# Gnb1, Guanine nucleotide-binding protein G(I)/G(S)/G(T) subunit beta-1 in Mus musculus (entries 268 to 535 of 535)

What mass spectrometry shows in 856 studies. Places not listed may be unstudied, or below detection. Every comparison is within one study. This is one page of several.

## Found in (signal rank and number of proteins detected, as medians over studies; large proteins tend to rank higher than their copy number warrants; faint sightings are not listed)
* metaphase II oocytes [rank 850 of 1600 (1 study)]
* alveolar macrophages [rank 1300 of 4000 (1 study)]
* heart left ventricle [rank 1100 of 2900 (7 studies, 840 to 2000)]
* 8-cell embryo [rank 930 of 1900 (2 studies, 880 to 980)]
* activated splenocytes [rank 1600 of 5000 (1 study)]
* adipose tissue [rank 1800 of 6500 (1 study)]
* liver [rank 1500 of 4800 (63 studies, middle half 1200 to 1900)]
* spermatocytes [rank 1900 of 7000 (1 study)]
* cerebrospinal fluid [rank 860 of 1500 (2 studies, 220 to 1500)]
* round spermatids [rank 1800 of 6100 (2 studies, 1400 to 2100)]
* forearm bone [rank 1800 of 6400 (1 study)]
* spinal cord stem cell cultures [rank 1600 of 4900 (1 study)]
* T-cell blasts [rank 1500 of 4100 (1 study)]
* colon epithelium (Mus musculus with Citrobacter rodentium) [rank 1800 of 6300 (1 study)]
* synovial fluid [rank 1000 of 2000 (1 study)]
* embryo head [rank 2000 of 7400 (1 study)]
* colon enterocytes [rank 920 of 1500 (1 study)]
* bone marrow-derived dendritic cells (Mus musculus with Murine coronavirus) [rank 1200 of 2600 (1 study)]
* spleen B cells [rank 1900 of 5900 (2 studies, 1500 to 2200)]
* femur [rank 1900 of 6200 (1 study)]
* bone marrow monocytes [rank 1600 of 4100 (1 study)]
* cecal contents (microbial community with Mus musculus) [rank 1100 of 1800 (1 study)]
* pelvis [rank 2000 of 6100 (1 study)]
* hepatocytes [rank 2100 of 7100 (2 studies, 1000 to 3200)]
* skeletal muscle fibers [rank 1100 of 1800 (1 study)]
* immortalized macrophages [rank 1500 of 3400 (2 studies, 900 to 2200)]
* saliva [rank 1400 of 2700 (1 study)]
* Hoxb8-FL cells [rank 1400 of 2600 (1 study)]
* Paneth cells [rank 1900 of 4600 (1 study)]
* reticulocytes [rank 1200 of 1900 (1 study)]
* fetal liver HSPCs [rank 1700 of 3800 (1 study)]
* nucleus pulposus [rank 1900 of 4300 (1 study)]
* naive CD4+ T cells [rank 1700 of 3500 (4 studies, 460 to 2600)]
* urine [rank 1300 of 2000 (1 study)]
* Paneth cells (Mus musculus with Salmonella enterica) [rank 2000 of 4600 (1 study)]
* monocytic MDSCs [rank 1300 of 1900 (1 study)]
* MII oocytes [rank 2100 of 5200 (3 studies, 680 to 3100)]
* rectus femoris muscle [rank 1600 of 2700 (1 study)]
* lymph node T cells [rank 2600 of 7000 (1 study)]
* induced regulatory T cells [rank 2000 of 3800 (1 study)]
* NSC-34 cells [rank 2600 of 6300 (1 study)]
* cardiomyocytes [rank 2100 of 3900 (2 studies, 1100 to 3000)]
* gastric epithelial cells [rank 2200 of 4400 (1 study)]
* neuroblastoma tumor [rank 3100 of 8200 (2 studies, 730 to 5400)]
* B16 cells [rank 2600 of 5600 (1 study)]
* Th17 cells [rank 2300 of 4600 (2 studies, 960 to 3700)]
* granulosa cells [rank 2000 of 3200 (1 study)]
* muscle [rank 2100 of 3500 (1 study)]
* ML-1 cells [rank 3000 of 7000 (1 study)]
* submandibular gland [rank 2300 of 3900 (1 study)]
* sublingual gland [rank 2300 of 3900 (1 study)]
* tibialis anterior muscle [rank 2100 of 3000 (1 study)]
* LLC cells [rank 2900 of 5500 (1 study)]
* MH22a cells [rank 3200 of 6300 (1 study)]
* alveolar type 2 cells [rank 2500 of 3700 (1 study)]
* late 2-cell embryo [rank 3000 of 5200 (2 studies, 2800 to 3200)]
* late 1-cell embryo [rank 3000 of 5200 (2 studies, 2900 to 3200)]
* N9 microglia [rank 3500 of 6300 (1 study)]

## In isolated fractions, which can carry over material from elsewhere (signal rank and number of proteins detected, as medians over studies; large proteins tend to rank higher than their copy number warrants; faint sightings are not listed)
* retina photoreceptor segments, photoreceptor segments [rank 13 of 3000 (1 study)]
* cerebral cortex, synaptosomes [rank 26 of 8100 (1 study)]
* retina, membranes [rank 15 of 2600 (2 studies, 10 to 20)]
* inferior colliculus, synaptosome-enriched P2 fraction [rank 22 of 4700 (1 study)]
* hippocampus, synaptosomes [rank 25 of 3100 (5 studies, 18 to 270)]
* brain, extracellular vesicles [rank 17 of 1300 (5 studies, 11 to 92)]
* E0771 LM2 cells, plasma membrane [rank 34 of 3300 (1 study)]
* prefrontal cortex, synaptic membranes [rank 37 of 3100 (1 study)]
* hippocampus, synaptic membranes [rank 39 of 2900 (1 study)]
* spinal cord, insoluble fraction [rank 46 of 3800 (1 study)]
* cerebral cortex, cytosol [rank 69 of 8200 (1 study)]
* bone marrow-derived macrophages, phagosomes [rank 37 of 2100 (1 study)]
* brain and spinal cord, myelin [rank 59 of 4400 (1 study)]
* striatum synaptosomes, synaptosomes [rank 45 of 2500 (1 study)]
* striatum, synaptic membranes [rank 48 of 2700 (2 studies, 41 to 55)]
* brain, synaptoneurosomes [rank 64 of 4300 (1 study)]
* brain, membranes [rank 63 of 3900 (3 studies, 30 to 76)]
* cerebellum, synaptic membranes [rank 56 of 3000 (1 study)]
* cortical neuron neurites, neurites [rank 71 of 4500 (1 study)]
* hippocampus, cytosol [rank 100 of 7800 (1 study)]
* cortical neurons, axons [rank 40 of 1100 (1 study)]
* small intestinal epithelial cells, membranes [rank 99 of 6400 (1 study)]
* synaptosomes [rank 61 of 2300 (2 studies, 37 to 85)]
* 4T1 cells, small extracellular vesicles [rank 83 of 3300 (2 studies, 58 to 110)]
* striatum, extracellular vesicles [rank 42 of 790 (1 study)]
* retina outer nuclear layer, outer nuclear layer [rank 86 of 3200 (1 study)]
* striatum, synaptosomes [rank 110 of 4300 (2 studies, 59 to 150)]
* K7M2 cells, extracellular vesicles [rank 43 of 700 (1 study)]
* brain, amyloid plaques [rank 40 of 610 (1 study)]
* B16-F10 cells, extracellular vesicles [rank 64 of 1400 (2 studies, 21 to 110)]
* brain, myelin [rank 43 of 640 (5 studies, 35 to 160)]
* bone marrow-derived dendritic cells, phagosomes [rank 82 of 2300 (1 study)]
* HCA1 hepatocellular carcinoma cells, extracellular vesicles [rank 41 of 560 (1 study)]
* B16-F1 cells, extracellular vesicles [rank 67 of 1500 (1 study)]
* mesothelial cells, membranes [rank 140 of 6000 (1 study)]
* brain endothelial cells, extracellular vesicles [rank 130 of 4900 (1 study)]
* Melan-A cells, extracellular vesicles [rank 56 of 830 (1 study)]
* cultured cancer cell lines, extracellular vesicles [rank 72 of 1400 (1 study)]
* frontal cortex, synaptosomes [rank 110 of 3000 (1 study)]
* brain, mitochondria [rank 99 of 2400 (3 studies, 56 to 110)]
* embryonic fibroblasts, membranes [rank 130 of 3700 (1 study)]
* dental epithelium, cytoplasm [rank 59 of 790 (1 study)]
* cerebellar neurons, axons [rank 77 of 1100 (1 study)]
* TKE2 cells, extracellular vesicles [rank 80 of 1200 (1 study)]
* B16-F1R2 cells, extracellular vesicles [rank 94 of 1500 (1 study)]
* hippocampus, P2 membrane fraction [rank 130 of 2900 (1 study)]
* T cells, extracellular vesicles [rank 62 of 620 (1 study)]
* hippocampus, FACS-sorted mossy fiber synaptosomes [rank 120 of 2400 (1 study)]
* splenic dendritic cells, plasma membrane [rank 93 of 1400 (1 study)]
* MH-S cells, extracellular vesicles [rank 180 of 4300 (1 study)]
* brain, synaptosomes [rank 120 of 1800 (1 study)]
* cerebral cortex, synaptic membranes [rank 95 of 1100 (1 study)]
* cortical neuron soma, soma [rank 220 of 5800 (1 study)]
* adipocytes, extracellular vesicles [rank 120 of 1800 (1 study)]
* neocortex, polysomes [rank 140 of 2000 (1 study)]
* COPI vesicles [rank 75 of 560 (1 study)]
* striatum, synaptic mitochondria [rank 110 of 1000 (1 study)]
* T-cell blasts, T-cell immunological synaptosomes [rank 200 of 3300 (1 study)]
* 4T1 cells, big extracellular vesicles [rank 90 of 620 (1 study)]
* lung, extracellular vesicles [rank 200 of 2600 (1 study)]
* forebrain, integral membranes [rank 170 of 1900 (1 study)]
* induced regulatory T cells, cell surface [rank 190 of 2400 (1 study)]
* GT1-7 cells, mitochondria [rank 230 of 3400 (1 study)]
* neocortex, 80S ribosomes [rank 190 of 2200 (1 study)]
* placenta, extracellular vesicles [rank 140 of 1200 (1 study)]
* cytotoxic T cells, extracellular vesicles [rank 130 of 1100 (2 studies, 50 to 220)]
* GT1-7 cells, light organelle pellet [rank 240 of 3500 (1 study)]
* gonadal white adipocytes, culture medium [rank 340 of 6900 (1 study)]
* bone marrow, membranes [rank 390 of 8500 (1 study)]
* RAW264.7 cells, phagosomes [rank 220 of 2800 (1 study)]
* hippocampus, senile plaques [rank 70 of 250 (1 study)]
* 67NR cells, extracellular vesicles [rank 110 of 510 (1 study)]
* brain, nucleus [rank 260 of 3100 (1 study)]
* hepatic stellate cells, membranes [rank 300 of 3900 (1 study)]
* lung, soluble fraction [rank 210 of 1900 (1 study)]
* hippocampus, plaque penumbra 1 [rank 93 of 360 (1 study)]
* hippocampus, plaque penumbra 2 [rank 100 of 440 (1 study)]
* C2C12 cells, extracellular vesicles [rank 120 of 540 (1 study)]
* blood plasma, extracellular vesicles [rank 140 of 670 (1 study)]
* 4T1 cells, microvesicles [rank 110 of 460 (1 study)]
* kidney, extracted fraction [rank 250 of 2300 (1 study)]
* leptotene/zygotene spermatocytes, chromatin [rank 220 of 1700 (1 study)]
* MC3T3-E1 osteoblasts, extracellular vesicles [rank 140 of 650 (1 study)]
* C2C12 cells, nucleus [rank 420 of 5800 (1 study)]
* cerebral cortex, synaptic fraction [rank 230 of 1700 (1 study)]
* striatum, crude synaptosomes [rank 160 of 830 (1 study)]
* embryonic stem cells, cell surface [rank 180 of 1000 (1 study)]
* astrocytes, culture medium [rank 350 of 3400 (1 study)]
* cerebral cortex, synaptoneurosomes [rank 440 of 5500 (2 studies, 71 to 820)]
* brown adipocytes, mitochondria [rank 340 of 3200 (1 study)]
* RAW264.7 cells, extracellular vesicles [rank 180 of 930 (1 study)]
* Engelbreth-Holm-Swarm sarcoma, extracellular matrix [rank 250 of 1600 (1 study)]
* lung, nuclear extract [rank 560 of 7400 (1 study)]
* dermal microvascular endothelial cells, extracellular vesicles [rank 390 of 3300 (1 study)]
* MC3T3-E1 cells, matrix vesicles [rank 270 of 1600 (1 study)]
* RAW264.7 cells, exosomes [rank 200 of 790 (1 study)]
* dental epithelium, nucleus [rank 320 of 2000 (1 study)]
* T-cell blasts, exosomes [rank 410 of 3100 (1 study)]
* bone marrow-derived macrophages, extracellular vesicles [rank 220 of 830 (1 study)]
* heart, mitochondria [rank 350 of 2000 (3 studies, 340 to 570)]
* heart, decellularized extracellular matrix [rank 430 of 2600 (1 study)]
* cortical neurons, membranes [rank 380 of 1900 (1 study)]
* SCLC cells, extracellular vesicles [rank 410 of 2300 (1 study)]
* lung, insoluble fraction [rank 380 of 2000 (1 study)]
* 4T1 cells, extracellular vesicles [rank 290 of 1100 (1 study)]
* lung, integral membranes [rank 440 of 2200 (1 study)]
* tail tendon, high salt/SDS extract [rank 320 of 1100 (1 study)]
* brain microvessels, microvascular fragments [rank 930 of 9100 (1 study)]
* C2C12 cells, cytoplasm [rank 850 of 6900 (1 study)]
* urinary bladder, integral membranes [rank 440 of 1800 (1 study)]
* intestine, integral membranes [rank 460 of 1900 (1 study)]
* kidney, integral membranes [rank 460 of 1700 (1 study)]
* embryonic stem cells, nuclear extract [rank 680 of 3800 (1 study)]
* spleen, integral membranes [rank 520 of 2200 (1 study)]
* tail tendon, soluble fraction [rank 590 of 2600 (1 study)]
* liver, membranes [rank 720 of 3500 (1 study)]
* iKras PDAC cells, RNA-bound proteins (OOPS interface) [rank 630 of 2600 (1 study)]
* iKras PDAC cells, OOPS organic phase [rank 670 of 2800 (1 study)]
* heart, membranes [rank 890 of 4900 (1 study)]
* small intestinal epithelial cells, cytosol [rank 900 of 4900 (1 study)]
* embryonic stem cells, nucleus [rank 960 of 5400 (2 studies, 720 to 1200)]
* liver, cytoplasm [rank 1100 of 6600 (1 study)]
* brown adipose tissue, mitochondria [rank 890 of 4300 (1 study)]
* intestinal organoids, mitochondria [rank 720 of 2700 (1 study)]
* stem cells, chromatin [rank 960 of 4300 (1 study)]
* cortical cultures, culture medium (Mus musculus with Human alphaherpesvirus 1) [rank 760 of 2600 (1 study)]
* pluripotent stem cells, chromatin [rank 1200 of 5600 (1 study)]
* embryonic stem cells, chromatin [rank 1400 of 5700 (2 studies, 720 to 2100)]
* mesothelial cells, cytosol [rank 1200 of 4200 (1 study)]

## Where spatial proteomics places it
* plasma membrane [cortical neurons, liver, E14TG2a cells]

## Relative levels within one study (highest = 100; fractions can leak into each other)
* right atrium 100, left atrium 86, right ventricle 56, left ventricle 50
* telencephalon 100, cerebellum 57, lung 31, kidney 25, down to skeletal muscle 19
* brain 100, kidney 21, liver 12
* lung 100, kidney 23, thymus 11, spleen 9
* microglia 100, cultured microglia 100, BV-2 cells 47
* brain 100, kidney 19, liver 12
* brain 100, gonadal adipose tissue 49, subcutaneous white adipose tissue 40, spleen 23, down to liver 6
* dorsal spinal cord 100, sciatic nerve 39, dorsal root ganglion 38, paw skin 6
* rod photoreceptors 100, retina 16, cone photoreceptors 11
* fractions of 4T1 cells: small extracellular vesicles 100, motile vesicles 96, 2800 g pellet 65, large extracellular vesicles 51, down to blebbisomes 45

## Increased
* 3T3-L1 adipocytes differentiated in culture | Lactobacillus reuteri lysate vs untreated, day 8 of differentiation | 1.6× (n=4)
* brain of C57BL/6J mice | 4 weeks vs 1 week of age | 1.5× (n=9)
* mouse embryonic fibroblasts and early iPSC colonies during reprogramming with Yamanaka factors | CYLD-deficient vs wild-type, day 3 of reprogramming | 1.7× (n=3)
* NP-40 soluble fraction of left ventricles of 14-17 week old mice | Rbm20 P635L knock-in vs wild type | 1.3× (n=6)
* cultured primary mouse mast cells | IgE and IL-33 vs untreated | 1.6× (n=4)
* cultured primary mouse mast cells | IL-4 and IL-33 vs untreated | 1.5× (n=4)
* cultured primary mouse mast cells | IgE, IL-4 and IL-33 vs untreated | 1.5× (n=4)
* oocytes isolated from mouse ovaries | postnatal day 5 vs day 2 | 2.4× (n=6)
* primary hepatocytes isolated from liver of adult male C57BL/6NTac mice and 2D-cultured vs liver of adult male C57BL/6NTac mice | 24 h 2D culture of primary hepatocytes vs whole liver | 2.9× (n=8)
* phagosomes isolated from RAW264.7 mouse macrophages | IFN-γ activation vs resting | 2.3× (n=3)
* back skin of mice | old vs young | 1.6× (n=4)

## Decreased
* conditioned medium of lethally irradiated mouse 3T3-J2 fibroblast feeder cells | low-quality vs standard-quality feeder layer, medium at 6 h | 7× (n=3)
* conditioned medium of lethally irradiated mouse 3T3-J2 fibroblast feeder cells | low-quality vs standard-quality feeder layer, medium at 16 h | 11× (n=3)
* primary B cells from mouse lymph nodes | activated vs naive | 1.6× (n=3)
* crude mitochondrial fraction from brown adipose tissue of adult mice | cold (6 °C) for 3 days vs thermoneutrality (30 °C) | quantified only in thermoneutral (n=3)
* cerebellum of adult mice | insulin glargine vs vehicle, in Atm knockout | 1.7× (n=3)
* medium conditioned for 24 h by gonadal white adipose tissue adipocytes from high-fat-diet-fed mice | medium from Atg7 knockout adipocytes vs medium from wild type adipocytes, both on high-fat diet | 1.6× (n=4)
* liver of BALB/c nude mice | SEKI melanoma xenograft cachexia vs tumour-free controls, males | 1.3× (n=2)
* ultrapure mitochondria isolated from liver of adult male C57BL/6N mice on a chow diet | IMT vs vehicle, both on a chow diet | 1.5× (n=3)
* CD11b-positive microglia isolated from cerebrum of mice | APP NL-G-F knock-in vs wild type, 12 months old | 1.8× (n=3)
* mouse RAW 264.7 macrophage cells | LPS (24 h) vs untreated | 1.7× (n=3)
* neural retina of mice | AdipoR1 knockout vs wild type | 3.1× (n=6)
* retinas of adult C57BL/6J mice | Rho P23H/WT retinitis pigmentosa model vs wild type | 1.9× (n=8)
* retina of dark-reared C57BL/6J mice at about postnatal day 37 | rd10 retinal degeneration vs wild type, both dark-reared | 2.3× (n=4)
* retinas of young adult C57BL/6J mice raised in the dark until P28 then in cyclic light | rd10 retinal degeneration vs wild type | 4.7× (n=6)
* sorted male germ cells from mouse testis | early diplotene vs late pachytene spermatocytes | 1.9× (n=3)
* superior mesenteric artery of 14-week-old mice | smooth muscle-specific LRP1 knockout vs wild type | 1.8× (n=4)
* tears of adult male mice | corneal abrasion (18 h) vs basal, in Pax6+/+ mice | 1.6× (n=5)
* visceral white adipose tissue of adult male C57BL/6 mice | high-fat diet in low responders vs control diet | 1.8× (n=6)

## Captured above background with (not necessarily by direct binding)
* pull-downs with anti-gephyrin or control binders from cortex and hippocampus lysates of adult C57BL/6J mice vs pull-downs with control IgG from cortex and hippocampus lysates of adult C57BL/6J mice | anti-gephyrin antibody 3B11 pull-down vs control IgG pull-down | 2.5× (n=3, technical repeats)
* immunoprecipitates from adult mouse brain lysates | anti-Gαo immunoprecipitate (GDP-treated lysate) vs control IgG immunoprecipitate | 8.7× (n=3)
* Strep-Tactin pull-downs from short-term expanded primary CD4+ T cells of mice | CD5-OST pull-down vs wild-type control pull-down, not stimulated | 2.9× (n=3)
* Strep-Tactin pull-downs from short-term expanded primary CD4+ T cells of mice | CD5-OST pull-down vs wild-type control pull-down, anti-CD3 and anti-CD4 stimulation for 300 s | 5.1× (n=3)
* Strep-Tactin pull-downs from short-term expanded OT-I CD8+ T cells of mice | CD3ζ-OST pull-down vs untagged control, both stimulated with N4 for 300 s | quantified only in CD3z bait N4 300 s (n=3)
* streptavidin pull-downs of biotinylated proteins from cultured mouse embryonic cortical neurons | Myc-BirA*-TRIM9 deltaRING pull-down vs Myc-BirA* alone | 3× (n=2)
* affinity pull-downs from cultured mouse cells | TUBA4A pull-down vs GFP alone | 2.8× (n=8)
* anti-GluA1 pull-downs from hippocampal crude synaptosomes of mice | anti-GluA1 pull-down in wild type vs anti-GluA1 pull-down in Gria1 knockout | 4.4× (n=3)
* phagosome lumen proximity-labeling pull-downs from immortalized mouse bone marrow-derived macrophages | HRP-coated E. coli phagosome labeling vs unlabeled E. coli control | quantified only in HRP E. coli (n=3)
* anti-HA pull-downs from mouse N2a cells | BAH-domain-deleted BAHCC1-HA pull-down vs empty vector | quantified only in deltaBAH BAHCC1 (n=3)

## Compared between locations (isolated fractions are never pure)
* Mus musculus 4T1 cells | big EVs vs small EVs | 1.6× lower (n=3)
* extracellular vesicles from mouse 4T1 breast cancer cells | MoVes vs large EVs | 1.6× higher (n=3)
* Mus musculus brain | MDVs vs parental mitochondria, PINK1 wild-type | 5.8× lower (n=3)
* Mus musculus brain | MDVs vs parental mitochondria, PINK1 knockout | 3.5× lower (n=3)
* Mus musculus brain | pericentric heterochromatin vs whole nuclei, brain | 9.1× lower (n=3)
* Mus musculus | brain capillary fraction vs whole brain lysate | 2.6× lower (n=4)
* Mus musculus | isolated brain endothelial cells vs full brain tissue | 2.3× lower (n=4)
* Mus musculus | dorsal spinal cord vs dorsal root ganglia | 2.4× higher (n=6)
* Mus musculus | hippocampus vs cerebral cortex | 1.6× lower (n=16)
* laser-capture microdissected regions of mouse small intestine | crypt region (Paneth cell-enriched) vs smooth muscle | 2.4× higher (n=3)
* Mus musculus | kidney vs brain | 4.9× lower (n=2)
* Mus musculus | kidney vs brain | 5.4× lower (n=2)
* Mus musculus nuclear extract | kidney vs liver, ZT4 | 2.2× higher (n=3)
* Mus musculus nuclear extract | kidney vs liver, ZT7 | 1.9× higher (n=3)
* Mus musculus nuclear extract | kidney vs liver, ZT10 | 2.9× higher (n=3)
* heart tissue of mice | left atrium vs left ventricle | 1.7× higher (n=3)
* Mus musculus | liver vs brain | 8.2× lower (n=2)
* Mus musculus | liver vs brain | 8.4× lower (n=2)
* Mus musculus | lung vs kidney | 3.6× higher (n=3)
* Mus musculus membranes | lung vs liver | 13× higher (n=3)
* Mus musculus nuclear extract | lung vs liver, ZT7 | 20× higher (n=3)
* Mus musculus nuclear extract | lung vs liver, ZT10 | 11× higher (n=3)
* mouse neural stem cells | nucleus vs cytosol | 1.7× higher (n=4)
* Mus musculus | outer nuclear layer vs photoreceptor segments, in control mice | 7× lower (n=6)
* heart tissue of mice | right atrium vs right ventricle | 1.8× higher (n=3)
* Mus musculus | epithelial cell-enriched fraction vs whole jejunum tissue | 1.7× higher (n=9)
* Mus musculus T-cell blasts | TIS vs parental cell lysate | 26× higher (n=3)
* Mus musculus T-cell blasts | exosomes vs parental cell lysate | 12× higher (n=3)
* Mus musculus T-cell blasts | TIS vs parental cell lysate | 13× higher (n=3)
* Mus musculus T-cell blasts | exosomes vs parental cell lysate | 28× higher (n=3)
* Mus musculus | telencephalon vs cerebellum | 1.7× higher (n=4)